== DUF4174 domain-containing protein (PP_2396), Pseudomonas putida ==

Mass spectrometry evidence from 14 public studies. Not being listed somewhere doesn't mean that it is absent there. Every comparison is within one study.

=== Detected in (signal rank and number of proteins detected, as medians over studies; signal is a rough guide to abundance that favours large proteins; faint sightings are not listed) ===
cultured cells — #530 of 2000 (14 studies, middle half 270 to 780)

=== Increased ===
fleQ deletion vs parent strain, in engineered Pseudomonas putida KT2440 strain 2162 cells: 1.7x (n=4)
CRISPRi PP_0368+PP_0812+PP_0813+PP_0815 vs control strain, in Pseudomonas putida KT2440 CRISPRi strains engineered for isoprenol production: 1.8x (n=3)
CRISPRi PP_0812+PP_0815+PP_4189 vs control strain, in Pseudomonas putida KT2440 CRISPRi strains engineered for isoprenol production: 2.2x (n=3)
CRISPRi PP_0813+PP_0814+PP_0815 vs control strain, in Pseudomonas putida KT2440 CRISPRi strains engineered for isoprenol production: 1.9x (n=3)

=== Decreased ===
p-coumarate added to D-alanine and L-malate vs D-alanine and L-malate alone, in engineered Pseudomonas putida KT2440 strain grown in M9 minimal medium: 2.1x (n=3)
1 g/L isoprenol vs no isoprenol, in Pseudomonas putida KT2440 carrying an empty vector: 2.9x (n=4)
48 h vs 8 h in deepwell plates, in Pseudomonas putida KT2440 engineered strain 2595: 4.2x (n=3)
CRISPRi PP_0368+PP_0751+PP_4189 vs control strain, in Pseudomonas putida KT2440 CRISPRi strains engineered for isoprenol production: 1.9x (n=3)
50 uM PQQ vs DMSO, start-phase culture, in Pseudomonas putida KT2440 cells: 3.3x (n=4)